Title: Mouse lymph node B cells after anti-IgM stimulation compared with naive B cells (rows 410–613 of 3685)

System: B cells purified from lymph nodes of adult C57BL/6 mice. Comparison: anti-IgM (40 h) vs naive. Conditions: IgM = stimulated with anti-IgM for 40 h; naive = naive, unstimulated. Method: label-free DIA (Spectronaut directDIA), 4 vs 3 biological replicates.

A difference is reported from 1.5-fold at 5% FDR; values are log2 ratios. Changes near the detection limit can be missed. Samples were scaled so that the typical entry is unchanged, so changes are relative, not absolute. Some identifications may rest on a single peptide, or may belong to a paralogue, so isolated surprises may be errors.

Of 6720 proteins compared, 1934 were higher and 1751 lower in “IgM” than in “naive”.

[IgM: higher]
Chchd6 (MICOS complex subunit Mic25) [Q91VN4]: +3.0, 4/4 agree; Far1 (Fatty acyl-CoA reductase 1) [Q922J9]: +3.0, 4/4 agree; Tfap4 (Q9Activator protein 4) [Q9JIZ5]: +3.0, 4/4 agree; Vhl (von Hippel-Lindau disease tumor suppressor) [P40338]: +3.0, 4/4 agree; Mcm7 (DNA replication licensing factor MCM7) [Q61881]: +2.9, 4/4 agree; Lss (Lanosterol synthase) [Q8BLN5]: +2.9, 4/4 agree; Gemin6 (Gem-associated protein 6) [Q9CX53]: +2.9, 4/4 agree; Cnnm3 (Metal transporter CNNM3) [Q32NY4]: +2.9, 4/4 agree; Mpc2 (Mitochondrial pyruvate carrier 2) [Q9D023]: +2.9, 4/4 agree; Klhdc4 (Kelch domain-containing protein 4) [Q921I2]: +2.9, 4/4 agree; Sil1 (Nucleotide exchange factor SIL1) [Q9EPK6]: +2.9, 4/4 agree; Minpp1 (Multiple inositol polyphosphate phosphatase 1) [Q9Z2L6]: +2.9, 4/4 agree; Ssr2 (Translocon-associated protein subunit beta) [Q9CPW5]: +2.9, 4/4 agree; Tti2 (TELO2-interacting protein 2) [Q8BGV4]: +2.9, 4/4 agree; Dhfr (Dihydrofolate reductase) [P00375]: +2.9, 4/4 agree; Prim1 (DNA primase small subunit) [P20664]: +2.8, 4/4 agree; Prmt7 (Protein arginine N-methyltransferase 7) [Q922X9]: +2.8, 4/4 agree; Cuedc2 (CUE domain-containing protein 2) [Q9CXX9]: +2.8, 4/4 agree; Cbx4 (E3 SUMO-protein ligase CBX4) [O55187]: +2.8, 4/4 agree; Samsn1 (SAM domain-containing protein SAMSN-1) [P57725]: +2.8, 4/4 agree; Syne2 (Nesprin-2) [Q6ZWQ0]: +2.8, 4/4 agree; Gpcpd1 (Glycerophosphocholine phosphodiesterase GPCPD1) [Q8C0L9]: +2.8, 4/4 agree; Larp4 (La-related protein 4) [Q8BWW4]: +2.8, 4/4 agree; Mcm4 (DNA replication licensing factor MCM4) [P49717]: +2.8, 4/4 agree; Acot7 (Cytosolic acyl coenzyme A thioester hydrolase) [Q91V12]: +2.8, 4/4 agree; Dhrsx (Polyprenol dehydrogenase) [Q8VBZ0]: +2.8, 4/4 agree; Mier1 (Mesoderm induction early response protein 1) [Q5UAK0]: +2.8, 4/4 agree; Kifc1 (Kinesin-like protein KIFC1) [Q9QWT9]: +2.8, 4/4 agree.
Nkrf (NF-kappa-B-repressing factor) [Q8BY02]: +2.8, 4/4 agree; Mcm2 (DNA replication licensing factor MCM2) [P97310]: +2.8, 4/4 agree; Sh2d2a (SH2 domain-containing protein 2A) [Q9QXK9]: +2.8, 4/4 agree; Nckipsd (NCK-interacting protein with SH3 domain) [Q9ESJ4]: +2.8, 4/4 agree; Higd1a (HIG1 domain family member 1A, mitochondrial) [Q9JLR9]: +2.8, 4/4 agree; Rpl4 (Large ribosomal subunit protein uL4) [Q9D8E6]: +2.8, 4/4 agree; Rrp1b (Ribosomal RNA processing protein 1 homolog B) [Q91YK2]: +2.8, 4/4 agree; Cd44 (CD44 antigen) [P15379]: +2.8, 4/4 agree; Golm1 (Golgi membrane protein 1) [Q91XA2]: +2.8, 4/4 agree; Fpgs (Folylpolyglutamate synthase, mitochondrial) [P48760]: +2.7, 4/4 agree; Psat1 (Phosphoserine aminotransferase) [Q99K85]: +2.7, 4/4 agree; Heatr3 (HEAT repeat-containing protein 3) [Q8BQM4]: +2.7, 4/4 agree; Rabgap1l (Rab GTPase-activating protein 1-like) [A6H6A9]: +2.7, 4/4 agree; Slc2a6 (Solute carrier family 2, facilitated glucose transporter member 6) [Q3UDF0]: +2.7, 4/4 agree; Inf2 (Inverted formin-2) [Q0GNC1]: +2.7, 4/4 agree; Tcf12 (Transcription factor 12) [Q61286]: +2.7, 4/4 agree; Abhd6 (Monoacylglycerol lipase ABHD6) [Q8R2Y0]: +2.7, 4/4 agree; Spc25 (Kinetochore protein Spc25) [Q3UA16]: +2.7, 4/4 agree; Icam1 (Intercellular adhesion molecule 1) [P13597]: +2.7, 4/4 agree; Slfn2 (Schlafen family member 2) [Q9Z0I6]: +2.7, 4/4 agree; Ezh2 (Histone-lysine N-methyltransferase EZH2) [Q61188]: +2.7, 4/4 agree; Mad2l1 (Mitotic spindle assembly checkpoint protein MAD2A) [Q9Z1B5]: +2.6, 4/4 agree; Optn (Optineurin) [Q8K3K8]: +2.6, 4/4 agree; Arl6ip1 (ADP-ribosylation factor-like protein 6-interacting protein 1) [Q9JKW0]: +2.6, 4/4 agree; Tex30 (Testis-expressed protein 30) [Q3TUU5]: +2.6, 4/4 agree; Rftn1 (Raftlin) [Q6A0D4]: +2.6, 4/4 agree; Romo1 (Reactive oxygen species modulator 1) [P60603]: +2.6, 4/4 agree; Clpb (Mitochondrial disaggregase) [Q60649]: +2.6, 4/4 agree.
Tmem167a (Protein kish-A) [Q9CR64]: +2.6, 4/4 agree; Pola2 (DNA polymerase alpha subunit B) [P33611]: +2.6, 4/4 agree; Tnfrsf13b (Tumor necrosis factor receptor superfamily member 13B) [Q9ET35]: +2.6, 4/4 agree; Naf1 (H/ACA ribonucleoprotein complex non-core subunit NAF1) [Q3UMQ8]: +2.6, 4/4 agree; Chchd4 (Mitochondrial intermembrane space import and assembly protein 40) [Q8VEA4]: +2.6, 4/4 agree; Ubap2 (Ubiquitin-associated protein 2) [Q91VX2]: +2.6, 4/4 agree; Rpl13a (Large ribosomal subunit protein uL13) [P19253]: +2.6, 4/4 agree; Bzw2 (eIF5-mimic protein 1) [Q91VK1]: +2.6, 4/4 agree.

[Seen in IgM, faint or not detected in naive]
Orc6 (Origin recognition complex subunit 6) [Q9WUJ8]: 4/4 replicates; Eef1akmt4-Ece2 (EEF1AKMT4-ECE2 readthrough transcript protein) [P0DPD9]: 4/4 replicates; Gins1 (DNA replication complex GINS protein PSF1) [Q9CZ15]: 4/4 replicates; Ift27 (Intraflagellar transport protein 27 homolog) [Q9D0P8]: 4/4 replicates; Usp1 (Ubiquitin carboxyl-terminal hydrolase 1) [Q8BJQ2]: 4/4 replicates; Rad54l (DNA repair and recombination protein RAD54-like) [P70270]: 4/4 replicates; Dtl (Denticleless protein homolog) [Q3TLR7]: 4/4 replicates; Dsn1 (Kinetochore-associated protein DSN1 homolog) [Q9CYC5]: 4/4 replicates; Ldlr (Low-density lipoprotein receptor) [P35951]: 4/4 replicates; Kcnn4 (Intermediate conductance calcium-activated potassium channel protein 4) [O89109]: 4/4 replicates; Gmnn (Geminin) [O88513]: 4/4 replicates; Ung (Uracil-DNA glycosylase) [P97931]: 4/4 replicates; Brip1 (Fanconi anemia group J protein homolog) [Q5SXJ3]: 4/4 replicates; Mcm10 (Protein MCM10 homolog) [Q0VBD2]: 4/4 replicates; Spdl1 (Protein Spindly) [Q923A2]: 4/4 replicates; Anln (Anillin) [Q8K298]: 4/4 replicates; Irs2 (Insulin receptor substrate 2) [P81122]: 4/4 replicates; Samtor (S-adenosylmethionine sensor upstream of mTORC1) [Q8BXK4]: 4/4 replicates; Ckap2 (Cytoskeleton-associated protein 2) [Q3V1H1]: 4/4 replicates; Rrn3 (RNA polymerase I-specific transcription initiation factor RRN3) [B2RS91]: 4/4 replicates; Coq10b (Coenzyme Q-binding protein COQ10 homolog B, mitochondrial) [Q3THF9]: 4/4 replicates; Dus2 (tRNA-dihydrouridine(20) synthase [NAD(P)+]-like) [Q9D7B1]: 4/4 replicates; Dhrs13 (Dehydrogenase/reductase SDR family member 13) [Q5SS80]: 4/4 replicates; Dctpp1 (dCTP pyrophosphatase 1) [Q9QY93]: 4/4 replicates.
Ska3 (SKA complex subunit 3) [Q8C263]: 4/4 replicates; Shisa8 (Protein shisa-8) [J3QNX5]: 4/4 replicates; Litaf (Lipopolysaccharide-induced tumor necrosis factor-alpha factor homolog) [Q9JLJ0]: 4/4 replicates; Aurka (Aurora kinase A) [P97477]: 4/4 replicates; Fam185a (Protein FAM185A) [Q7TPD2]: 4/4 replicates; Med9 (Mediator of RNA polymerase II transcription subunit 9) [Q8VCS6]: 4/4 replicates; Dna2 (DNA replication ATP-dependent helicase/nuclease DNA2) [Q6ZQJ5]: 4/4 replicates; Med28 (Mediator of RNA polymerase II transcription subunit 28) [Q920D3]: 4/4 replicates; Pomp (Proteasome maturation protein) [Q9CQT5]: 4/4 replicates; Cdca3 (Cell division cycle-associated protein 3) [Q99M54]: 4/4 replicates; Mis18bp1 (Mis18-binding protein 1) [Q80WQ8]: 4/4 replicates; Gla (Alpha-galactosidase A) [P51569]: 4/4 replicates; Wnt10a (Protein Wnt-10a) [P70701]: 4/4 replicates; Kif18b (Kinesin-like protein KIF18B) [Q6PFD6]: 4/4 replicates; Wdr62 (WD repeat-containing protein 62) [Q3U3T8]: 4/4 replicates; Fzr1 (Fizzy-related protein homolog) [Q9R1K5]: 4/4 replicates; Mt1 (Metallothionein-1) [P02802]: 4/4 replicates; Rex1bd (Required for excision 1-B domain-containing protein) [Q9CYZ6]: 4/4 replicates; Arhgap19 (Rho GTPase-activating protein 19) [Q8BRH3]: 4/4 replicates; Bcl2a1 (Bcl-2-related protein A1) [Q07440]: 4/4 replicates; Ect2 (Protein ECT2) [Q07139]: 4/4 replicates; Egr2 (E3 SUMO-protein ligase EGR2) [P08152]: 4/4 replicates; Dgkh (Diacylglycerol kinase eta) [D3YXJ0]: 4/4 replicates; Cnot6 (CCR4-NOT transcription complex subunit 6) [Q8K3P5]: 4/4 replicates.
Mgme1 (Mitochondrial genome maintenance exonuclease 1) [Q9CXC3]: 4/4 replicates; Pole4 (DNA polymerase epsilon subunit 4) [Q9CQ36]: 4/4 replicates; Cks2 (Cyclin-dependent kinases regulatory subunit 2) [P56390]: 4/4 replicates; Knl1 (Outer kinetochore KNL1 complex subunit KNL1) [Q66JQ7]: 4/4 replicates; Abcb6 (ATP-binding cassette sub-family B member 6) [Q9DC29]: 4/4 replicates; Gtse1 (G2 and S phase-expressed protein 1) [Q8R080]: 4/4 replicates; Srebf2 (Sterol regulatory element-binding protein 2) [Q3U1N2]: 4/4 replicates; Znhit3 (Zinc finger HIT domain-containing protein 3) [Q9CQK1]: 4/4 replicates; Fbxo5 (F-box only protein 5) [Q7TSG3]: 4/4 replicates; Pabir1 (P2R1A-PPP2R2A-interacting phosphatase regulator 1) [Q9DB52]: 4/4 replicates; Wee1 (Wee1-like protein kinase) [P47810]: 4/4 replicates; Gng12 (Guanine nucleotide-binding protein G(I)/G(S)/G(O) subunit gamma-12) [Q9DAS9]: 4/4 replicates; Stx11 (Syntaxin-11) [Q9D3G5]: 4/4 replicates; Il2ra (Interleukin-2 receptor subunit alpha) [P01590]: 4/4 replicates; Firrm (FIGNL1-interacting regulator of recombination and mitosis) [Q3TQQ9]: 4/4 replicates; Cox11 (Cytochrome c oxidase assembly protein COX11, mitochondrial) [Q6P8I6]: 4/4 replicates.

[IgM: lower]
Mbd4 (Methyl-CpG-binding domain protein 4) [Q9Z2D7]: -3.0, 3/3 agree; Gdpgp1 (GDP-D-glucose phosphorylase 1) [Q3TLS3]: -3.0, 4/4 agree; Dgka (Diacylglycerol kinase alpha) [O88673]: -3.0, 4/4 agree; Ccdc71l (E9Q4Coiled-coil domain containing 71 like) [E9Q4T4]: -3.0, 3/3 agree; Fcer2 (Low affinity immunoglobulin epsilon Fc receptor) [P20693]: -3.0, 4/4 agree; Prkag2 (5'-AMP-activated protein kinase subunit gamma-2) [Q91WG5]: -3.0, 4/4 agree; Gmfg (Glia maturation factor gamma) [Q9ERL7]: -3.0, 4/4 agree; Hide1 (Protein HIDE1) [Q75VT8]: -3.0, 2/2 agree; Zhx1 (Zinc fingers and homeoboxes protein 1) [P70121]: -3.0, 3/3 agree; Cd2 (T-cell surface antigen CD2) [P08920]: -3.0, 4/4 agree.
Odf2 (Outer dense fiber protein 2) [A3KGV1]: -3.0, 4/4 agree; Hpcal1 (Hippocalcin-like protein 1) [P62748]: -2.9, 3/3 agree; Zbtb2 (Q3V3Zinc finger and BTB domain containing 2) [Q3V3W4]: -2.9, 4/4 agree; Sord (Sorbitol dehydrogenase) [Q64442]: -2.9, 4/4 agree; Eml3 (Echinoderm microtubule-associated protein-like 3) [Q8VC03]: -2.9, 4/4 agree; Ganc (Neutral alpha-glucosidase C) [Q8BVW0]: -2.9, 4/4 agree; Anxa1 (Annexin A1) [P10107]: -2.9, 4/4 agree; Atp8a1 (Phospholipid-transporting ATPase IA) [P70704]: -2.9, 4/4 agree; Znf276 (Zinc finger protein 276) [Q8CE64]: -2.9, 4/4 agree; Znf263 (Zinc finger protein 263) [Q8CF60]: -2.9, 3/3 agree.
Eme2 (Structure-specific endonuclease subunit EME2) [Q56A04]: -2.9, 4/4 agree; Myh4 (Myosin-4) [Q5SX39]: -2.9, 4/4 agree; Vrk3 (Serine/threonine-protein kinase VRK3) [Q8K3G5]: -2.9, 4/4 agree; Prr12 (Proline-rich protein 12) [E9PYL2]: -2.9, 4/4 agree; Pik3c2b (E9Phosphatidylinositol-4-phosphate 3-kinase catalytic subunit type 2 beta) [E9QAN8]: -2.9, 4/4 agree; Gstm1 (Glutathione S-transferase Mu 1) [P10649]: -2.8, 4/4 agree; Brms1l (Breast cancer metastasis-suppressor 1-like protein) [Q3U1T3]: -2.8, 4/4 agree; Scimp (SLP adapter and CSK-interacting membrane protein) [Q3UU41]: -2.8, 4/4 agree; Uckl1 (Uridine-cytidine kinase-like 1) [Q91YL3]: -2.8, 4/4 agree; Efr3a (Protein EFR3 homolog A) [Q8BG67]: -2.8, 4/4 agree.
Cr2 (Complement receptor type 2) [P19070]: -2.8, 4/4 agree; Suox (Sulfite oxidase, mitochondrial) [Q8R086]: -2.8, 4/4 agree; P01796 (Ig heavy chain V-III region A4): -2.8, 4/4 agree; Faah (Fatty-acid amide hydrolase 1) [O08914]: -2.8, 4/4 agree; Dok3 (Docking protein 3) [Q9QZK7]: -2.8, 4/4 agree; Det1 (DET1 homolog) [Q9D0A0]: -2.8, 2/2 agree; Thbs4 (Thrombospondin-4) [Q9Z1T2]: -2.8, 2/2 agree; Pigb (GPI alpha-1,2-mannosyltransferase 3) [Q9JJQ0]: -2.8, 4/4 agree; Ighv1-84 (Immunoglobulin heavy variable 1-84) [P06327]: -2.8, 3/3 agree; Bank1 (B-cell scaffold protein with ankyrin repeats) [Q80VH0]: -2.7, 4/4 agree.
Ddx59 (Probable ATP-dependent RNA helicase DDX59) [Q9DBN9]: -2.7, 4/4 agree; Mast4 (Microtubule-associated serine/threonine-protein kinase 4) [Q811L6]: -2.7, 4/4 agree; Cep95 (Centrosomal protein of 95 kDa) [Q8BVV7]: -2.7, 2/2 agree; S1pr4 (Sphingosine 1-phosphate receptor 4) [Q9Z0L1]: -2.7, 2/2 agree; Ttc38 (Tetratricopeptide repeat protein 38) [A3KMP2]: -2.7, 4/4 agree; Hace1 (E3 ubiquitin-protein ligase HACE1) [Q3U0D9]: -2.7, 4/4 agree; Isg20 (Interferon-stimulated gene 20 kDa protein) [Q9JL16]: -2.7, 4/4 agree; Myo1f (Unconventional myosin-If) [P70248]: -2.7, 3/3 agree; Cmah (Cytidine monophosphate-N-acetylneuraminic acid hydroxylase) [Q61419]: -2.7, 4/4 agree; Taf3 (Transcription initiation factor TFIID subunit 3) [Q5HZG4]: -2.7, 2/2 agree.
Pyhin1 (Pyrin and HIN domain-containing protein 1) [Q8BV49]: -2.7, 4/4 agree; Scai (Protein SCAI) [Q8C8N2]: -2.7, 3/3 agree; Fis1 (Mitochondrial fission 1 protein) [Q9CQ92]: -2.7, 4/4 agree; Nqo2 (Ribosyldihydronicotinamide dehydrogenase [quinone]) [Q9JI75]: -2.7, 4/4 agree; Dffb (DNA fragmentation factor subunit beta) [O54788]: -2.7, 4/4 agree; Lmbrd1 (Lysosomal cobalamin transport escort protein LMBD1) [Q8K0B2]: -2.7, 2/2 agree; Tubb1 (Tubulin beta-1 chain) [A2AQ07]: -2.7, 2/2 agree; Xaf1 (XIAP-associated factor 1) [Q5NBU8]: -2.7, 4/4 agree; Znf787 (Zinc finger protein 787) [Q8BIF9]: -2.7, 4/4 agree; Fbln1 (Fibulin-1) [Q08879]: -2.7, 4/4 agree.
Bltp2 (Bridge-like lipid transfer protein family member 2) [Q5SYL3]: -2.6, 4/4 agree; Sell (L-selectin) [P18337]: -2.6, 4/4 agree; Oasl1 (2'-5'-oligoadenylate synthase-like protein 1) [Q8VI94]: -2.6, 4/4 agree; Rigi (Antiviral innate immune response receptor RIG-I) [Q6Q899]: -2.6, 4/4 agree; Vps13d (B1Vacuolar protein sorting 13D) [B1ART1]: -2.6, 2/2 agree.

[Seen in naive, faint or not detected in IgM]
Gsdma (Gasdermin-A) [Q9EST1]: 3/3 replicates; Mcoln1 (Mucolipin-1) [Q99J21]: 3/3 replicates; Fam219b (Protein FAM219B) [Q14DQ1]: 3/3 replicates; Orai3 (Protein orai-3) [Q6P8G8]: 3/3 replicates; C8b (Complement component C8 beta chain) [Q8BH35]: 3/3 replicates; Sik2 (Serine/threonine-protein kinase SIK2) [Q8CFH6]: 3/3 replicates; Pof1b (Protein POF1B) [Q8K4L4]: 3/3 replicates; Rit1 (GTP-binding protein Rit1) [P70426]: 3/3 replicates; Klc3 (Kinesin light chain 3) [Q91W40]: 3/3 replicates; Pkib (cAMP-dependent protein kinase inhibitor beta) [Q04758]: 3/3 replicates; Edaradd (Ectodysplasin-A receptor-associated adapter protein) [Q8VHX2]: 3/3 replicates.